== ZNF738 (Zinc finger protein 738), Homo sapiens [Q8NE65] ==

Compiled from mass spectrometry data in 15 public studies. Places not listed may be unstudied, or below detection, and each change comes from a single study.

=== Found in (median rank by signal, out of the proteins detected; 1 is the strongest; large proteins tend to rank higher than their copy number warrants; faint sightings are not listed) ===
* stem cell-derived islets; rank 2600 of 4700 (1 study)
* stem cell-derived cerebral organoids; rank 3400 of 5600 (1 study)
* embryonic stem cells; rank 4500 of 8300 (2 studies, 4400 to 4700)
* MCF-7 cells; rank 4700 of 8200 (2 studies, 4500 to 4900)
* iPSC-derived cardiomyocytes; rank 6000 of 11000 (1 study)
* induced pluripotent stem cells; rank 5200 of 8100 (3 studies, 3500 to 5600)

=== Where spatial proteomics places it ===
* nucleus; NCI-H1975 cells

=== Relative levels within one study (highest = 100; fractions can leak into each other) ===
* DND-41 cells 100, MOLT-13 cells 88, REH cells 84, NALM-6 cells 64, down to CCRF-HSB-2 cells 11

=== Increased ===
* iPSC 201B7 vs parental dermal fibroblasts [human induced pluripotent stem cells 201B7 vs human dermal fibroblasts HDF1388 in culture]: quantified only in iPSC (n=3)

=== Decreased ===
* embryoid body differentiation vs undifferentiated stem cells [embryoid bodies differentiated from human HS980 embryonic stem cells vs human HS980 embryonic stem cells]: 1.4x (n=3)
* Ngn2-induced neurons (18 days) vs hiPSCs [human hiPSC-derived Ngn2-induced neurons vs human hiPSCs]: 13x (n=2)
* day 4 of differentiation vs day 0 iPSCs [human Ff-I01 iPSCs differentiated into hepatocyte-like cells in 2D culture]: 4.7x (n=2)
* day 7 of differentiation vs day 0 iPSCs [human Ff-I01 iPSCs differentiated into hepatocyte-like cells in 2D culture]: 2.4x (n=3)
* day 9 of differentiation vs day 0 iPSCs [human Ff-I01 iPSCs differentiated into hepatocyte-like cells in 2D culture]: 2.3x (n=3)
* day 11 of differentiation vs day 0 iPSCs [human Ff-I01 iPSCs differentiated into hepatocyte-like cells in 2D culture]: 2.9x (n=3); this study has 3 more such comparisons
* day 3 vs day 0 of neuronal induction, 2D culture [human ReNcell neural stem cells differentiated into neurons]: 1.4x (n=2)
* day 8 vs day 0 of neuronal induction, 2D culture [human ReNcell neural stem cells differentiated into neurons]: 2.1x (n=2)
* day 18 vs day 0 of neuronal induction, 2D culture [human ReNcell neural stem cells differentiated into neurons]: 2.5x (n=2)
* 8 days vs 0 min of differentiation [human pluripotent stem cells differentiating into cerebral organoids]: 1.7x (n=4)